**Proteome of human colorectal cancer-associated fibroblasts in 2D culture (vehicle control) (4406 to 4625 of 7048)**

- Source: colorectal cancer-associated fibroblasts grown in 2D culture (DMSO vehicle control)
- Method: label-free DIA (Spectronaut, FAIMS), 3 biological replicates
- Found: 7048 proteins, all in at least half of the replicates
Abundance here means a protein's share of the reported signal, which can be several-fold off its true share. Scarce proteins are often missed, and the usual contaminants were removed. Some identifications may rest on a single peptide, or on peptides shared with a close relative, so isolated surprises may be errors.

| rank | gene | accession | name | abundance (ppm) |
| --- | --- | --- | --- | --- |
| 4406 | CUSTOS | Q96C57 | Protein CUSTOS | 14 |
| 4407 | MAPK7 | Q13164 | Mitogen-activated protein kinase 7 | 14 |
| 4408 | CHL1 | O00533 | Neural cell adhesion molecule L1-like protein | 14 |
| 4409 | SELENOS | Q9BQE4 | Selenoprotein S | 14 |
| 4410 | CHKB | Q9Y259 | Choline/ethanolamine kinase | 14 |
| 4411 | DTWD1 | Q8N5C7 | tRNA-uridine aminocarboxypropyltransferase 1 | 14 |
| 4412 | HEATR5A | Q86XA9 | HEAT repeat-containing protein 5A | 14 |
| 4413 | DHX16 | O60231 | Pre-mRNA-splicing factor ATP-dependent RNA helicase DHX16 | 14 |
| 4414 | RBMXL1 | Q96E39 | RNA binding motif protein, X-linked-like-1 | 14 |
| 4415 | RNF123 | Q5XPI4 | E3 ubiquitin-protein ligase RNF123 | 14 |
| 4416 | KDM3B | Q7LBC6 | Lysine-specific demethylase 3B | 14 |
| 4417 | SIK3 | Q9Y2K2 | Serine/threonine-protein kinase SIK3 | 13 |
| 4418 | SYNGR1 | O43759 | Synaptogyrin-1 | 13 |
| 4419 | SMAP | O00193 | Small acidic protein | 13 |
| 4420 | FASTKD5 | Q7L8L6 | FAST kinase domain-containing protein 5, mitochondrial | 13 |
| 4421 | CASP8 | Q14790 | Caspase-8 | 13 |
| 4422 | OTULIN | Q96BN8 | Ubiquitin thioesterase otulin | 13 |
| 4423 | ANKZF1 | Q9H8Y5 | tRNA endonuclease ANKZF1 | 13 |
| 4424 | UBXN4 | Q92575 | UBX domain-containing protein 4 | 13 |
| 4425 | ATRX | P46100 | Transcriptional regulator ATRX | 13 |
| 4426 | IRS1 | P35568 | Insulin receptor substrate 1 | 13 |
| 4427 | ATP11A | P98196 | Phospholipid-transporting ATPase IH | 13 |
| 4428 | HDAC10 | Q969S8 | Polyamine deacetylase HDAC10 | 13 |
| 4429 | MIF4GD | A9UHW6 | MIF4G domain-containing protein | 13 |
| 4430 | NSD3 | Q9BZ95 | Histone-lysine N-methyltransferase NSD3 | 13 |
| 4431 | TTC17 | Q96AE7 | Tetratricopeptide repeat protein 17 | 13 |
| 4432 | CAMK4 | Q16566 | Calcium/calmodulin-dependent protein kinase type IV | 13 |
| 4433 | HDHD3 | Q9BSH5 | Haloacid dehalogenase-like hydrolase domain-containing protein 3 | 13 |
| 4434 | ZC3H13 | Q5T200 | Zinc finger CCCH domain-containing protein 13 | 13 |
| 4435 | EP300 | Q09472 | Histone acetyltransferase p300 | 13 |
| 4436 | FOXK2 | Q01167 | Forkhead box protein K2 | 13 |
| 4437 | LYPLAL1 | Q5VWZ2 | Lysophospholipase-like protein 1 | 13 |
| 4438 | HGF | P14210 | Hepatocyte growth factor | 13 |
| 4439 | BAG3 | O95817 | BAG family molecular chaperone regulator 3 | 13 |
| 4440 | THNSL1 | Q8IYQ7 | Threonine synthase-like 1 | 13 |
| 4441 | SHKBP1 | Q8TBC3 | SH3KBP1-binding protein 1 | 13 |
| 4442 | NDUFA5 | Q16718 | NADH dehydrogenase [ubiquinone] 1 alpha subcomplex subunit 5 | 13 |
| 4443 | NLRC5 | Q86WI3 | Protein NLRC5 | 13 |
| 4444 | NAAA | Q02083 | N-acylethanolamine-hydrolyzing acid amidase | 13 |
| 4445 | LRP10 | Q7Z4F1 | Low-density lipoprotein receptor-related protein 10 | 13 |
| 4446 | PIP5K1A | Q99755 | Phosphatidylinositol 4-phosphate 5-kinase type-1 alpha | 13 |
| 4447 | LUC7L3 | O95232 | Luc7-like protein 3 | 13 |
| 4448 | NOP53 | Q9NZM5 | Ribosome biogenesis protein NOP53 | 13 |
| 4449 | KIAA0319L | Q8IZA0 | Dyslexia-associated protein KIAA0319-like protein | 13 |
| 4450 | GTF2IRD2B | Q6EKJ0 | General transcription factor II-I repeat domain-containing protein 2B | 13 |
| 4451 | PLXND1 | Q9Y4D7 | Plexin-D1 | 13 |
| 4452 | SMG6 | Q86US8 | Telomerase-binding protein EST1A | 13 |
| 4453 | RAPGEF1 | Q13905 | Rap guanine nucleotide exchange factor 1 | 13 |
| 4454 | HAX1 | O00165 | HCLS1-associated protein X-1 | 13 |
| 4455 | COX16 | Q9P0S2 | Cytochrome c oxidase assembly protein COX16 homolog, mitochondrial | 13 |
| 4456 | OSMR | Q99650 | Oncostatin-M-specific receptor subunit beta | 13 |
| 4457 | MICOS13 | Q5XKP0 | MICOS complex subunit MIC13 | 13 |
| 4458 | UCK1 | Q9HA47 | Uridine-cytidine kinase 1 | 13 |
| 4459 | NTHL1 | P78549 | Endonuclease III-like protein 1 | 13 |
| 4460 | PDCL | Q13371 | Phosducin-like protein | 13 |
| 4461 | NDUFAF1 | Q9Y375 | Complex I intermediate-associated protein 30, mitochondrial | 13 |
| 4462 | GORASP1 | Q9BQQ3 | Golgi reassembly-stacking protein 1 | 13 |
| 4463 | LDAH | Q9H6V9 | Lipid droplet-associated hydrolase | 13 |
| 4464 | ELAPOR2 | A8MWY0 | Endosome/lysosome-associated apoptosis and autophagy regulator family member 2 | 13 |
| 4465 | MAD1L1 | Q9Y6D9 | Mitotic spindle assembly checkpoint protein MAD1 | 13 |
| 4466 | NAXD | Q8IW45 | ATP-dependent (S)-NAD(P)H-hydrate dehydratase | 13 |
| 4467 | RERE | Q9P2R6 | Arginine-glutamic acid dipeptide repeats protein | 13 |
| 4468 | LEO1 | Q8WVC0 | RNA polymerase-associated protein LEO1 | 13 |
| 4469 | SOS2 | Q07890 | Son of sevenless homolog 2 | 13 |
| 4470 | FANCA | O15360 | Fanconi anemia group A protein | 13 |
| 4471 | POMK | Q9H5K3 | Protein O-mannose kinase | 13 |
| 4472 | CNTLN | Q9NXG0 | Centlein | 13 |
| 4473 | ATP7A | Q04656 | Copper-transporting ATPase 1 | 13 |
| 4474 | DCP1A | Q9NPI6 | mRNA-decapping enzyme 1A | 13 |
| 4475 | GADD45GIP1 | Q8TAE8 | Large ribosomal subunit protein mL64 | 13 |
| 4476 | MACROH2A2 | Q9P0M6 | Core histone macro-H2A.2 | 13 |
| 4477 | SUZ12 | Q15022 | Polycomb protein SUZ12 | 13 |
| 4478 | RUFY2 | Q8WXA3 | RUN and FYVE domain-containing protein 2 | 13 |
| 4479 | PIK3CB | P42338 | Phosphatidylinositol 4,5-bisphosphate 3-kinase catalytic subunit beta isoform | 13 |
| 4480 | CAST | P20810 | Calpastatin | 13 |
| 4481 | CENPB | P07199 | Major centromere autoantigen B | 13 |
| 4482 | MICAL2 | O94851 | [F-actin]-monooxygenase MICAL2 | 13 |
| 4483 | LRRC8A | Q8IWT6 | Volume-regulated anion channel subunit LRRC8A | 13 |
| 4484 | SPPL2B | Q8TCT7 | Signal peptide peptidase-like 2B | 13 |
| 4485 | DAPK1 | P53355 | Death-associated protein kinase 1 | 13 |
| 4486 | LZTS2 | Q9BRK4 | Leucine zipper putative tumor suppressor 2 | 13 |
| 4487 | GRWD1 | Q9BQ67 | Glutamate-rich WD repeat-containing protein 1 | 13 |
| 4488 | ITPR2 | Q14571 | Inositol 1,4,5-trisphosphate-gated calcium channel ITPR2 | 13 |
| 4489 | NR2F2 | P24468 | COUP transcription factor 2 | 13 |
| 4490 | AAR2 | Q9Y312 | Protein AAR2 homolog | 13 |
| 4491 | DHODH | Q02127 | Dihydroorotate dehydrogenase (quinone), mitochondrial | 13 |
| 4492 | SCRN2 | Q96FV2 | Secernin-2 | 13 |
| 4493 | LHPP | Q9H008 | Phospholysine phosphohistidine inorganic pyrophosphate phosphatase | 13 |
| 4494 | MFAP1 | P55081 | Microfibrillar-associated protein 1 | 13 |
| 4495 | TSPAN2 | O60636 | Tetraspanin-2 | 13 |
| 4496 | KLHL13 | Q9P2N7 | Kelch-like protein 13 | 13 |
| 4497 | ABCB8 | Q9NUT2 | Mitochondrial potassium channel ATP-binding subunit | 13 |
| 4498 | NCKIPSD | Q9NZQ3 | NCK-interacting protein with SH3 domain | 13 |
| 4499 | GMPR | P36959 | GMP reductase 1 | 13 |
| 4500 | ISCA2 | Q86U28 | Iron-sulfur cluster assembly 2 homolog, mitochondrial | 13 |
| 4501 | CDK16 | Q00536 | Cyclin-dependent kinase 16 | 13 |
| 4502 | GASK1B | Q6UWH4 | Golgi-associated kinase 1B | 13 |
| 4503 | TSPYL1 | Q9H0U9 | Testis-specific Y-encoded-like protein 1 | 13 |
| 4504 | BORCS6 | Q96GS4 | BLOC-1-related complex subunit 6 | 13 |
| 4505 | NSUN6 | Q8TEA1 | tRNA (cytosine(72)-C(5))-methyltransferase NSUN6 | 13 |
| 4506 | NDC1 | Q9BTX1 | Nucleoporin NDC1 | 13 |
| 4507 | LRWD1 | Q9UFC0 | Leucine-rich repeat and WD repeat-containing protein 1 | 13 |
| 4508 | MLF2 | Q15773 | Myeloid leukemia factor 2 | 13 |
| 4509 | DOCK11 | Q5JSL3 | Dedicator of cytokinesis protein 11 | 13 |
| 4510 | RAB4A | P20338 | Ras-related protein Rab-4A | 13 |
| 4511 | RIOX1 | Q9H6W3 | Ribosomal oxygenase 1 | 13 |
| 4512 | ENSA | O43768 | Alpha-endosulfine | 13 |
| 4513 | BPTF | Q12830 | Nucleosome-remodeling factor subunit BPTF | 13 |
| 4514 | TAF2 | Q6P1X5 | Transcription initiation factor TFIID subunit 2 | 13 |
| 4515 | DCTN6 | O00399 | Dynactin subunit 6 | 13 |
| 4516 | CEP170B | Q9Y4F5 | Centrosomal protein of 170 kDa protein B | 13 |
| 4517 | LRRK2 | Q5S007 | Leucine-rich repeat serine/threonine-protein kinase 2 | 13 |
| 4518 | CYLD | Q9NQC7 | Ubiquitin carboxyl-terminal hydrolase CYLD | 13 |
| 4519 | UBQLN2 | Q9UHD9 | Ubiquilin-2 | 13 |
| 4520 | MRPL32 | Q9BYC8 | Large ribosomal subunit protein bL32m | 13 |
| 4521 | NUP58 | Q9BVL2 | Nucleoporin p58/p45 | 13 |
| 4522 | TFPI | P10646 | Tissue factor pathway inhibitor | 13 |
| 4523 | SLX9 | Q9NSI2 | Ribosome biogenesis protein SLX9 homolog | 13 |
| 4524 | POMGNT1 | Q8WZA1 | Protein O-linked-mannose beta-1,2-N-acetylglucosaminyltransferase 1 | 13 |
| 4525 | COMMD7 | Q86VX2 | COMM domain-containing protein 7 | 13 |
| 4526 | CLP1 | Q92989 | Polyribonucleotide 5'-hydroxyl-kinase Clp1 | 13 |
| 4527 | OARD1 | Q9Y530 | ADP-ribose glycohydrolase OARD1 | 13 |
| 4528 | TVP23C/TVP23B | Q96ET8 | Golgi apparatus membrane protein TVP23 homolog C | 13 |
| 4529 | IRF2 | P14316 | Interferon regulatory factor 2 | 13 |
| 4530 | NAA40 | Q86UY6 | N-alpha-acetyltransferase 40 | 13 |
| 4531 | PLEKHA6 | Q9Y2H5 | Pleckstrin homology domain-containing family A member 6 | 13 |
| 4532 | SLC37A3 | Q8NCC5 | Sugar phosphate exchanger 3 | 13 |
| 4533 | PTS | Q03393 | 6-pyruvoyl tetrahydrobiopterin synthase | 13 |
| 4534 | GFER | P55789 | FAD-linked sulfhydryl oxidase ALR | 13 |
| 4535 | PTPRA | P18433 | Receptor-type tyrosine-protein phosphatase alpha | 13 |
| 4536 | REPS1 | Q96D71 | RalBP1-associated Eps domain-containing protein 1 | 13 |
| 4537 | PNO1 | Q9NRX1 | RNA-binding protein PNO1 | 13 |
| 4538 | KIAA0930 | Q6ICG6 | Uncharacterized protein KIAA0930 | 13 |
| 4539 | COA6 | Q5JTJ3 | Cytochrome c oxidase assembly factor 6 homolog | 13 |
| 4540 | CDC42EP4 | Q9H3Q1 | Cdc42 effector protein 4 | 13 |
| 4541 | PCIF1 | Q9H4Z3 | mRNA (2'-O-methyladenosine-N(6)-)-methyltransferase | 13 |
| 4542 | RASL11A | Q6T310 | Ras-like protein family member 11A | 13 |
| 4543 | GLMN | Q92990 | Glomulin | 13 |
| 4544 | TACC3 | Q9Y6A5 | Transforming acidic coiled-coil-containing protein 3 | 13 |
| 4545 | CDCP1 | Q9H5V8 | CUB domain-containing protein 1 | 13 |
| 4546 | KATNA1 | O75449 | Katanin p60 ATPase-containing subunit A1 | 13 |
| 4547 | PLCB4 | Q15147 | 1-phosphatidylinositol 4,5-bisphosphate phosphodiesterase beta-4 | 13 |
| 4548 | CBX1 | P83916 | Chromobox protein homolog 1 | 13 |
| 4549 | ANKMY2 | Q8IV38 | Ankyrin repeat and MYND domain-containing protein 2 | 13 |
| 4550 | SIL1 | Q9H173 | Nucleotide exchange factor SIL1 | 13 |
| 4551 | RBM19 | Q9Y4C8 | Probable RNA-binding protein 19 | 13 |
| 4552 | RASA2 | Q15283 | Ras GTPase-activating protein 2 | 13 |
| 4553 | B3GAT3 | O94766 | Galactosylgalactosylxylosylprotein 3-beta-glucuronosyltransferase 3 | 13 |
| 4554 | GPAM | Q9HCL2 | Glycerol-3-phosphate acyltransferase 1, mitochondrial | 13 |
| 4555 | PRKCD | Q05655 | Protein kinase C delta type | 13 |
| 4556 | MARK3 | P27448 | MAP/microtubule affinity-regulating kinase 3 | 13 |
| 4557 | PPP1R14A | Q96A00 | Protein phosphatase 1 regulatory subunit 14A | 13 |
| 4558 | SLMAP | Q14BN4 | Sarcolemmal membrane-associated protein | 13 |
| 4559 | RBM5 | P52756 | RNA-binding protein 5 | 13 |
| 4560 | AFF4 | Q9UHB7 | AF4/FMR2 family member 4 | 13 |
| 4561 | DIAPH3 | Q9NSV4 | Protein diaphanous homolog 3 | 13 |
| 4562 | KAT7 | O95251 | Histone acetyltransferase KAT7 | 13 |
| 4563 | CALCOCO2 | Q13137 | Calcium-binding and coiled-coil domain-containing protein 2 | 13 |
| 4564 | PSTPIP2 | Q9H939 | Proline-serine-threonine phosphatase-interacting protein 2 | 13 |
| 4565 | ATG9A | Q7Z3C6 | Autophagy-related protein 9A | 13 |
| 4566 | ATG5 | Q9H1Y0 | Autophagy protein 5 | 13 |
| 4567 | MED14 | O60244 | Mediator of RNA polymerase II transcription subunit 14 | 13 |
| 4568 | BORCS5 | Q969J3 | BLOC-1-related complex subunit 5 | 12 |
| 4569 | CHD2 | O14647 | Chromodomain-helicase-DNA-binding protein 2 | 12 |
| 4570 | SIRT2 | Q8IXJ6 | NAD-dependent protein deacetylase sirtuin-2 | 12 |
| 4571 | OSBPL3 | Q9H4L5 | Oxysterol-binding protein-related protein 3 | 12 |
| 4572 | POLR3A | O14802 | DNA-directed RNA polymerase III subunit RPC1 | 12 |
| 4573 | RNF31 | Q96EP0 | E3 ubiquitin-protein ligase RNF31 | 12 |
| 4574 | SNX16 | P57768 | Sorting nexin-16 | 12 |
| 4575 | SNF8 | Q96H20 | Vacuolar-sorting protein SNF8 | 12 |
| 4576 | MICALL1 | Q8N3F8 | MICAL-like protein 1 | 12 |
| 4577 | PDE4DIP | Q5VU43 | Myomegalin | 12 |
| 4578 | WBP4 | O75554 | WW domain-binding protein 4 | 12 |
| 4579 | SPRYD7 | Q5W111 | SPRY domain-containing protein 7 | 12 |
| 4580 | ELL | P55199 | RNA polymerase II elongation factor ELL | 12 |
| 4581 | RTF2 | Q9BY42 | Replication termination factor 2 | 12 |
| 4582 | PITPNM2 | Q9BZ72 | Membrane-associated phosphatidylinositol transfer protein 2 | 12 |
| 4583 | POLR2C | P19387 | DNA-directed RNA polymerase II subunit RPB3 | 12 |
| 4584 | PRKRIP1 | Q9H875 | PRKR-interacting protein 1 | 12 |
| 4585 | DOCK10 | Q96BY6 | Dedicator of cytokinesis protein 10 | 12 |
| 4586 | ACAD10 | Q6JQN1 | Acyl-CoA dehydrogenase family member 10 | 12 |
| 4587 | ALKBH4 | Q9NXW9 | Alpha-ketoglutarate-dependent dioxygenase alkB homolog 4 | 12 |
| 4588 | FKBP11 | Q9NYL4 | Peptidyl-prolyl cis-trans isomerase FKBP11 | 12 |
| 4589 | FAM120B | Q96EK7 | Constitutive coactivator of peroxisome proliferator-activated receptor gamma | 12 |
| 4590 | ARHGEF28 | Q8N1W1 | Rho guanine nucleotide exchange factor 28 | 12 |
| 4591 | CDK19 | Q9BWU1 | Cyclin-dependent kinase 19 | 12 |
| 4592 | RFX1 | P22670 | MHC class II regulatory factor RFX1 | 12 |
| 4593 | BBS2 | Q9BXC9 | BBSome complex member BBS2 | 12 |
| 4594 | TRA2A | Q13595 | Transformer-2 protein homolog alpha | 12 |
| 4595 | GET4 | Q7L5D6 | Golgi to ER traffic protein 4 homolog | 12 |
| 4596 | GEM | P55040 | GTP-binding protein GEM | 12 |
| 4597 | SMC6 | Q96SB8 | Structural maintenance of chromosomes protein 6 | 12 |
| 4598 | ARHGAP31 | Q2M1Z3 | Rho GTPase-activating protein 31 | 12 |
| 4599 | SMG5 | Q9UPR3 | Nonsense-mediated mRNA decay factor SMG5 | 12 |
| 4600 | MAGI1 | Q96QZ7 | Membrane-associated guanylate kinase, WW and PDZ domain-containing protein 1 | 12 |
| 4601 | VRK1 | Q99986 | Serine/threonine-protein kinase VRK1 | 12 |
| 4602 | UVRAG | Q9P2Y5 | UV radiation resistance-associated gene protein | 12 |
| 4603 | ARHGAP22 | Q7Z5H3 | Rho GTPase-activating protein 22 | 12 |
| 4604 | GDAP2 | Q9NXN4 | Ganglioside-induced differentiation-associated protein 2 | 12 |
| 4605 | TRAF6 | Q9Y4K3 | TNF receptor-associated factor 6 | 12 |
| 4606 | DYM | Q7RTS9 | Dymeclin | 12 |
| 4607 | NOTCH2 | Q04721 | Neurogenic locus notch homolog protein 2 | 12 |
| 4608 | WDR81 | Q562E7 | WD repeat-containing protein 81 | 12 |
| 4609 | OTUD4 | Q01804 | OTU domain-containing protein 4 | 12 |
| 4610 | SCARB1 | Q8WTV0 | Scavenger receptor class B member 1 | 12 |
| 4611 | GBP4 | Q96PP9 | Guanylate-binding protein 4 | 12 |
| 4612 | POLR1B | Q9H9Y6 | DNA-directed RNA polymerase I subunit RPA2 | 12 |
| 4613 | CYHR1 | Q6ZMK1 | Cysteine and histidine-rich protein 1 | 12 |
| 4614 | TONSL | Q96HA7 | Tonsoku-like protein | 12 |
| 4615 | HSPA13 | P48723 | Heat shock 70 kDa protein 13 | 12 |
| 4616 | LIMK1 | P53667 | LIM domain kinase 1 | 12 |
| 4617 | PREPL | Q4J6C6 | Prolyl endopeptidase-like | 12 |
| 4618 | TRIM33 | Q9UPN9 | E3 ubiquitin-protein ligase TRIM33 | 12 |
| 4619 | HYPK | Q9NX55 | Huntingtin-interacting protein K | 12 |
| 4620 | JMJD7 | P0C870 | Bifunctional peptidase and (3S)-lysyl hydroxylase JMJD7 | 12 |
| 4621 | LRRC41 | Q15345 | Leucine-rich repeat-containing protein 41 | 12 |
| 4622 | KIF16B | Q96L93 | Kinesin-like protein KIF16B | 12 |
| 4623 | TREX1 | Q9NSU2 | Three-prime repair exonuclease 1 | 12 |
| 4624 | FGFR1 | P11362 | Fibroblast growth factor receptor 1 | 12 |
| 4625 | TRIM14 | Q14142 | Tripartite motif-containing protein 14 | 12 |